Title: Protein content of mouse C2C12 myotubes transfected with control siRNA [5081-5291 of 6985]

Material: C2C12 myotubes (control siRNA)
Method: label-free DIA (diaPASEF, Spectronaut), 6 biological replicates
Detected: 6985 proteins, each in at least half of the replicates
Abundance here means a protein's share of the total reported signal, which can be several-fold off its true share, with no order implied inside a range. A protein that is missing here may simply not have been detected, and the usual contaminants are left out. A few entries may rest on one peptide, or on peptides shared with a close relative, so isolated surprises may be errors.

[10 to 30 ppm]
{"Gene name": "0610012G03Rik", "Protein": "RIKEN cDNA 0610012G03 gene"}
{"Gene name": "Abcc5", "Protein": "ATP-binding cassette sub-family C member 5"}
{"Gene name": "Abhd13", "Protein": "Protein ABHD13"}
{"Gene name": "Abt1", "Protein": "Activator of basal transcription 1"}
{"Gene name": "Adcy9", "Protein": "Adenylate cyclase type 9"}
{"Gene name": "Adi1", "Protein": "Acireductone dioxygenase"}
{"Gene name": "Afap1l2", "Protein": "Actin filament-associated protein 1-like 2"}
{"Gene name": "Alcam", "Protein": "CD166 antigen"}
{"Gene name": "Alkbh1", "Protein": "Nucleic acid dioxygenase ALKBH1"}
{"Gene name": "Alpk3", "Protein": "Alpha-protein kinase 3"}
{"Gene name": "Ap1g2", "Protein": "AP-1 complex subunit gamma-like 2"}
{"Gene name": "Apbb1", "Protein": "Amyloid beta precursor protein binding family B member 1"}
{"Gene name": "Arap1", "Protein": "Arf-GAP with Rho-GAP domain, ANK repeat and PH domain-containing protein 1"}
{"Gene name": "Arhgap12", "Protein": "Rho GTPase-activating protein 12"}
{"Gene name": "Arl6", "Protein": "ADP-ribosylation factor-like protein 6"}
{"Gene name": "Atp7a", "Protein": "Copper-transporting ATPase 1"}
{"Gene name": "Atp9b", "Protein": "Probable phospholipid-transporting ATPase IIB"}
{"Gene name": "Atpaf2", "Protein": "ATP synthase mitochondrial F1 complex assembly factor 2"}
{"Gene name": "Bltp2", "Protein": "Bridge-like lipid transfer protein family member 2"}
{"Gene name": "Castor2", "Protein": "Cytosolic arginine sensor for mTORC1 subunit 2"}
{"Gene name": "Cav2", "Protein": "Caveolin-2"}
{"Gene name": "Cc2d1b", "Protein": "Coiled-coil and C2 domain-containing protein 1B"}
{"Gene name": "Ccdc167", "Protein": "Coiled-coil domain-containing protein 167"}
{"Gene name": "Cebpb", "Protein": "CCAAT/enhancer-binding protein beta"}
{"Gene name": "Cert1", "Protein": "Ceramide transfer protein"}
{"Gene name": "Cggbp1", "Protein": "CGG triplet repeat-binding protein 1"}
{"Gene name": "Chd8", "Protein": "Chromodomain-helicase-DNA-binding protein 8"}
{"Gene name": "Chkb", "Protein": "Choline/ethanolamine kinase"}
{"Gene name": "Cmss1", "Protein": "Protein CMSS1"}
{"Gene name": "Cox11", "Protein": "Cytochrome c oxidase assembly protein COX11, mitochondrial"}
{"Gene name": "CPN1", "Protein": "Carboxypeptidase N catalytic chain"}
{"Gene name": "Crlf3", "Protein": "Cytokine receptor-like factor 3"}
{"Gene name": "Crym", "Protein": "Ketimine reductase mu-crystallin"}
{"Gene name": "Csgalnact2", "Protein": "Chondroitin sulfate N-acetylgalactosaminyltransferase 2"}
{"Gene name": "Cuedc2", "Protein": "CUE domain-containing protein 2"}
{"Gene name": "Cyb561a3", "Protein": "Lysosomal membrane ascorbate-dependent ferrireductase CYB561A3"}
{"Gene name": "Cyth3", "Protein": "Cytohesin-3"}
{"Gene name": "Dbr1", "Protein": "Lariat debranching enzyme"}
{"Gene name": "Dcp1a", "Protein": "mRNA-decapping enzyme 1A"}
{"Gene name": "Dcun1d3", "Protein": "DCN1-like protein 3"}
{"Gene name": "Ddhd2", "Protein": "Triacylglycerol hydrolase DDHD2"}
{"Gene name": "Ddx28", "Protein": "Probable ATP-dependent RNA helicase DDX28"}
{"Gene name": "Ddx54", "Protein": "ATP-dependent RNA helicase DDX54"}
{"Gene name": "Dennd2b", "Protein": "DENN domain-containing protein 2B"}
{"Gene name": "Dhx57", "Protein": "Putative ATP-dependent RNA helicase DHX57"}
{"Gene name": "Dip2b", "Protein": "Disco-interacting protein 2 homolog B"}
{"Gene name": "Dnaaf5", "Protein": "Dynein axonemal assembly factor 5"}
{"Gene name": "Dnajb5", "Protein": "DnaJ homolog subfamily B member 5"}
{"Gene name": "Dnajc17", "Protein": "DnaJ homolog subfamily C member 17"}
{"Gene name": "Dohh", "Protein": "Deoxyhypusine hydroxylase"}
{"Gene name": "Dync2i1", "Protein": "Cytoplasmic dynein 2 intermediate chain 1"}
{"Gene name": "Efl1", "Protein": "Elongation factor-like GTPase 1"}
{"Gene name": "Elp2", "Protein": "Elongator complex protein 2"}
{"Gene name": "Entpd5", "Protein": "Ectonucleoside triphosphate diphosphohydrolase 5"}
{"Gene name": "Exoc6b", "Protein": "Exocyst complex component 6B"}
{"Gene name": "F11r", "Protein": "Junctional adhesion molecule A"}
{"Gene name": "Fam8a1", "Protein": "Family with sequence similarity 8, member A1"}
{"Gene name": "Fbxl20", "Protein": "F-box/LRR-repeat protein 20"}
{"Gene name": "Fbxw11", "Protein": "F-box/WD repeat-containing protein 11"}
{"Gene name": "Fkbp1b", "Protein": "Peptidyl-prolyl cis-trans isomerase FKBP1B"}
{"Gene name": "Fkrp", "Protein": "Ribitol 5-phosphate transferase FKRP"}
{"Gene name": "Galm", "Protein": "Galactose mutarotase"}
{"Gene name": "Gcfc2", "Protein": "Intron Large complex component GCFC2"}
{"Gene name": "Gemin7", "Protein": "Gem-associated protein 7"}
{"Gene name": "Gle1", "Protein": "mRNA export factor GLE1"}
{"Gene name": "Gnl3l", "Protein": "Guanine nucleotide-binding protein-like 3-like protein"}
{"Gene name": "Gtf2a2", "Protein": "Transcription initiation factor IIA subunit 2"}
{"Gene name": "Gtf2e2", "Protein": "General transcription factor IIE subunit 2"}
{"Gene name": "Gtf2h3", "Protein": "General transcription factor IIH subunit 3"}
{"Gene name": "Gulp1", "Protein": "PTB domain-containing engulfment adapter protein 1"}
{"Gene name": "H2ac20/Hist2h2aa1", "Protein": "Histone H2A type 2-C"}
{"Gene name": "Heatr5b", "Protein": "HEAT repeat-containing protein 5B"}
{"Gene name": "Hectd3", "Protein": "E3 ubiquitin-protein ligase HECTD3"}
{"Gene name": "Heg1", "Protein": "Protein HEG homolog 1"}
{"Gene name": "Iap", "Protein": "IgE-binding protein"}
{"Gene name": "Ikbkb", "Protein": "Inhibitor of nuclear factor kappa-B kinase subunit beta"}
{"Gene name": "Inpp1", "Protein": "Inositol polyphosphate 1-phosphatase"}
{"Gene name": "Ints15", "Protein": "Integrator complex subunit 15"}
{"Gene name": "Ints2", "Protein": "Integrator complex subunit 2"}
{"Gene name": "Ipo11", "Protein": "Importin-11"}
{"Gene name": "Itgb6", "Protein": "Integrin beta-6"}
{"Gene name": "Jmy", "Protein": "Junction-mediating and -regulatory protein"}
{"Gene name": "Kdm2a", "Protein": "Lysine-specific demethylase 2A"}
{"Gene name": "Klhdc4", "Protein": "Kelch domain-containing protein 4"}
{"Gene name": "Klhl9", "Protein": "Kelch-like protein 9"}
{"Gene name": "Lama2", "Protein": "Laminin subunit alpha-2"}
{"Gene name": "Lipt1", "Protein": "Lipoyl amidotransferase LIPT1, mitochondrial"}
{"Gene name": "Lpcat4", "Protein": "Lysophospholipid acyltransferase LPCAT4"}
{"Gene name": "Lyn", "Protein": "Tyrosine-protein kinase Lyn"}
{"Gene name": "Mad2l1", "Protein": "Mitotic spindle assembly checkpoint protein MAD2A"}
{"Gene name": "Maea", "Protein": "E3 ubiquitin-protein transferase MAEA"}
{"Gene name": "Map2k7", "Protein": "Dual specificity mitogen-activated protein kinase kinase 7"}
{"Gene name": "Mapk8", "Protein": "Mitogen-activated protein kinase 8"}
{"Gene name": "Marcksl1", "Protein": "MARCKS-related protein"}
{"Gene name": "Mcub", "Protein": "Calcium uniporter regulatory subunit MCUb, mitochondrial"}
{"Gene name": "Mcur1", "Protein": "Mitochondrial calcium uniporter regulator 1"}
{"Gene name": "Med22", "Protein": "Mediator of RNA polymerase II transcription subunit 22"}
{"Gene name": "Med9", "Protein": "Mediator of RNA polymerase II transcription subunit 9"}
{"Gene name": "Mef2a", "Protein": "Myocyte-specific enhancer factor 2A"}
{"Gene name": "Mgme1", "Protein": "Mitochondrial genome maintenance exonuclease 1"}
{"Gene name": "Mib2", "Protein": "E3 ubiquitin-protein ligase MIB2"}
{"Gene name": "Mmp15", "Protein": "Matrix metalloproteinase-15"}
{"Gene name": "Mmp2", "Protein": "72 kDa type IV collagenase"}
{"Gene name": "Mov10", "Protein": "Putative helicase MOV-10"}
{"Gene name": "Mras", "Protein": "Ras-related protein M-Ras"}
{"Gene name": "Mrpl52", "Protein": "Large ribosomal subunit protein mL52"}
{"Gene name": "Msl1", "Protein": "Male-specific lethal 1 homolog"}
{"Gene name": "Msrb2", "Protein": "Methionine-R-sulfoxide reductase B2, mitochondrial"}
{"Gene name": "Mtss1", "Protein": "Protein MTSS 1"}
{"Gene name": "Mtss2", "Protein": "Protein MTSS 2"}
{"Gene name": "Nacc1", "Protein": "Nucleus accumbens-associated protein 1"}
{"Gene name": "Ncaph", "Protein": "Condensin complex subunit 2"}
{"Gene name": "Ncoa3", "Protein": "Nuclear receptor coactivator 3"}
{"Gene name": "Ndfip2", "Protein": "NEDD4 family-interacting protein 2"}
{"Gene name": "Ndst1", "Protein": "Bifunctional heparan sulfate N-deacetylase/N-sulfotransferase 1"}
{"Gene name": "Nfxl1", "Protein": "Nuclear transcription factor, X-box-binding-like 1"}
{"Gene name": "Ngef", "Protein": "Ephexin-1"}
{"Gene name": "Nlgn4l", "Protein": "Neuroligin 4-like"}
{"Gene name": "Npr2", "Protein": "Atrial natriuretic peptide receptor 2"}
{"Gene name": "Nr3c1", "Protein": "Glucocorticoid receptor"}
{"Gene name": "Nrp1", "Protein": "Neuropilin-1"}
{"Gene name": "Nubp1", "Protein": "Cytosolic Fe-S cluster assembly factor NUBP1"}
{"Gene name": "Nudt5", "Protein": "ADP-sugar pyrophosphatase"}
{"Gene name": "Nup42", "Protein": "Nucleoporin NUP42"}
{"Gene name": "Ofd1", "Protein": "Centriole and centriolar satellite protein OFD1"}
{"Gene name": "Osbpl5", "Protein": "Oxysterol-binding protein-related protein 5"}
{"Gene name": "P3h3", "Protein": "Prolyl 3-hydroxylase 3"}
{"Gene name": "Pacsin1", "Protein": "Protein kinase C and casein kinase substrate in neurons protein 1"}
{"Gene name": "Pals1", "Protein": "Protein PALS1"}
{"Gene name": "Parg", "Protein": "Poly(ADP-ribose) glycohydrolase"}
{"Gene name": "Pdpn", "Protein": "Podoplanin"}
{"Gene name": "Pdss2", "Protein": "All trans-polyprenyl-diphosphate synthase PDSS2"}
{"Gene name": "Pggt1b", "Protein": "Geranylgeranyl transferase type-1 subunit beta"}
{"Gene name": "Phf10", "Protein": "PHD finger protein 10"}
{"Gene name": "Pik3r4", "Protein": "Phosphoinositide 3-kinase regulatory subunit 4"}
{"Gene name": "Pitpnm1", "Protein": "Membrane-associated phosphatidylinositol transfer protein 1"}
{"Gene name": "Pla2g6", "Protein": "85/88 kDa calcium-independent phospholipase A2"}
{"Gene name": "Plcg1", "Protein": "1-phosphatidylinositol 4,5-bisphosphate phosphodiesterase gamma-1"}
{"Gene name": "Plcg2", "Protein": "1-phosphatidylinositol 4,5-bisphosphate phosphodiesterase gamma-2"}
{"Gene name": "Plekho2", "Protein": "Pleckstrin homology domain-containing family O member 2"}
{"Gene name": "Pnkd", "Protein": "Probable thioesterase PNKD"}
{"Gene name": "Pnpo", "Protein": "Pyridoxine-5'-phosphate oxidase"}
{"Gene name": "Poll", "Protein": "DNA polymerase lambda"}
{"Gene name": "Polr1d", "Protein": "DNA-directed RNA polymerases I and III subunit RPAC2"}
{"Gene name": "Ppp1r13l", "Protein": "RelA-associated inhibitor"}
{"Gene name": "Ppp1r14c", "Protein": "Protein phosphatase 1 regulatory subunit 14C"}
{"Gene name": "Prkcd", "Protein": "Protein kinase C delta type"}
{"Gene name": "Prkdc", "Protein": "DNA-dependent protein kinase catalytic subunit"}
{"Gene name": "Prpsap1", "Protein": "Phosphoribosyl pyrophosphate synthase-associated protein 1"}
{"Gene name": "Qtrt2", "Protein": "Queuine tRNA-ribosyltransferase accessory subunit 2"}
{"Gene name": "Rab44", "Protein": "Ras-related protein Rab-44"}
{"Gene name": "Raf1", "Protein": "RAF proto-oncogene serine/threonine-protein kinase"}
{"Gene name": "Ralgapb", "Protein": "Ral GTPase-activating protein subunit beta"}
{"Gene name": "Rassf3", "Protein": "Ras association domain-containing protein 3"}
{"Gene name": "Rbm12b2", "Protein": "RNA-binding protein 12B-B"}
{"Gene name": "Renbp", "Protein": "N-acylglucosamine 2-epimerase"}
{"Gene name": "Rhod", "Protein": "Rho-related GTP-binding protein RhoD"}
{"Gene name": "Rint1", "Protein": "RAD50-interacting protein 1"}
{"Gene name": "Riox1", "Protein": "Ribosomal oxygenase 1"}
{"Gene name": "Rmnd1", "Protein": "Required for meiotic nuclear division protein 1 homolog"}
{"Gene name": "Rnase6", "Protein": "Ribonuclease K6"}
{"Gene name": "Rnf181", "Protein": "E3 ubiquitin-protein ligase RNF181"}
{"Gene name": "Rpp14", "Protein": "Ribonuclease P protein subunit p14"}
{"Gene name": "Rpusd3", "Protein": "Mitochondrial mRNA pseudouridine synthase Rpusd3"}
{"Gene name": "Scaf4", "Protein": "SR-related and CTD-associated factor 4"}
{"Gene name": "Scrn2", "Protein": "Secernin-2"}
{"Gene name": "Septin10", "Protein": "Septin-10"}
{"Gene name": "Slc26a2", "Protein": "Sulfate transporter"}
{"Gene name": "Slc39a1", "Protein": "Zinc transporter ZIP1"}
{"Gene name": "Slc9a6", "Protein": "Sodium/hydrogen exchanger 6"}
{"Gene name": "Smad1", "Protein": "Mothers against decapentaplegic homolog 1"}
{"Gene name": "Smg7", "Protein": "Nonsense-mediated mRNA decay factor SMG7"}
{"Gene name": "Snx16", "Protein": "Sorting nexin-16"}
{"Gene name": "Spast", "Protein": "Spastin"}
{"Gene name": "Spats2l", "Protein": "SPATS2-like protein"}
{"Gene name": "Sppl2b", "Protein": "Signal peptide peptidase-like 2B"}
{"Gene name": "Spred1", "Protein": "Sprouty-related, EVH1 domain-containing protein 1"}
{"Gene name": "Spry2", "Protein": "Protein sprouty homolog 2"}
{"Gene name": "Srek1", "Protein": "Splicing regulatory glutamine/lysine-rich protein 1"}
{"Gene name": "Stau2", "Protein": "Double-stranded RNA-binding protein Staufen homolog 2"}
{"Gene name": "Stk38", "Protein": "Serine/threonine-protein kinase 38"}
{"Gene name": "Stxbp5", "Protein": "Syntaxin-binding protein 5"}
{"Gene name": "Synj1", "Protein": "Synaptojanin-1"}
{"Gene name": "Taf4", "Protein": "TATA-box-binding protein-associated factor 4"}
{"Gene name": "Tbc1d25", "Protein": "TBC1 domain family member 25"}
{"Gene name": "Tctn3", "Protein": "Tectonic-3"}
{"Gene name": "Tdg", "Protein": "G/T mismatch-specific thymine DNA glycosylase"}
{"Gene name": "Tia1", "Protein": "Cytotoxic granule associated RNA binding protein TIA1"}
{"Gene name": "Tle5", "Protein": "TLE family member 5"}
{"Gene name": "Tm7sf3", "Protein": "Transmembrane 7 superfamily member 3"}
{"Gene name": "Tmco3", "Protein": "Transmembrane and coiled-coil domain-containing protein 3"}
{"Gene name": "Tmem106a", "Protein": "Transmembrane protein 106A"}
{"Gene name": "Tmem131", "Protein": "Transmembrane protein 131"}
{"Gene name": "Tmem143", "Protein": "Transmembrane protein 143"}
{"Gene name": "Tmem161b", "Protein": "Transmembrane protein 161B"}
{"Gene name": "Tmem258", "Protein": "Dolichyl-diphosphooligosaccharide--protein glycosyltransferase subunit TMEM258"}
{"Gene name": "Tmem50b", "Protein": "Transmembrane protein 50B"}
{"Gene name": "Tor2a", "Protein": "Torsin-2A"}
{"Gene name": "Tram1", "Protein": "Translocating chain-associated membrane protein 1"}
{"Gene name": "Trim25", "Protein": "E3 ubiquitin/ISG15 ligase TRIM25"}
{"Gene name": "Tsen2", "Protein": "tRNA-splicing endonuclease subunit Sen2"}
{"Gene name": "Tspan31", "Protein": "Tetraspanin-31"}
{"Gene name": "Tsr2", "Protein": "Pre-rRNA-processing protein TSR2 homolog"}
{"Gene name": "Tulp3", "Protein": "Tubby-related protein 3"}
{"Gene name": "Ugt1a6", "Protein": "UDP-glucuronosyltransferase 1A6"}
{"Gene name": "Vma12", "Protein": "Vacuolar ATPase assembly protein VMA12"}
{"Gene name": "Vps37a", "Protein": "Vacuolar protein sorting-associated protein 37A"}
{"Gene name": "Wdr37", "Protein": "WD repeat-containing protein 37"}
{"Gene name": "Wiz", "Protein": "Protein Wiz"}
{"Gene name": "Wwox", "Protein": "WW domain-containing oxidoreductase"}
{"Gene name": "Xpo4", "Protein": "Exportin-4"}